Acetolactate synthase, mitochondrial (ilv1) in Schizosaccharomyces pombe

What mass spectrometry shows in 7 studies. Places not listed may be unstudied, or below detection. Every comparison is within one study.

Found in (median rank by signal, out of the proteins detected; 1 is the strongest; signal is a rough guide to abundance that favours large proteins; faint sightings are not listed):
  cultured cells  no. 210 of 1800 (4 studies, 160 to 420)

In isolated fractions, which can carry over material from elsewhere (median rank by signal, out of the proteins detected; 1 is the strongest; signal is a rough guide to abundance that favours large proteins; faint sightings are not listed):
  cultured cells, culture medium  no. 510 of 2800 (1 study)

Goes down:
  thiamine (5 h, slp1 repression) vs 0 h — fission yeast p41-nmt1:slp1 cells grown in EMM — 1.6-fold (n=4)
  thiamine (6 h, slp1 repression) vs 0 h — fission yeast p41-nmt1:slp1 cells grown in EMM — 1.7-fold (n=4)
  phosphate-free medium for 4 h vs before starvation — Schizosaccharomyces pombe whole-cell lysates — 1.3-fold
  phosphate-free medium for 8 h vs before starvation — Schizosaccharomyces pombe whole-cell lysates — 1.5-fold
  phosphate-free medium for 12 h vs before starvation — Schizosaccharomyces pombe whole-cell lysates — 1.4-fold

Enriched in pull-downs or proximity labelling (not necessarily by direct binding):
  Epe1ΔN150-GFP pull-down vs untagged control — anti-GFP pull-downs from Schizosaccharomyces pombe cells — 2.2-fold (n=3)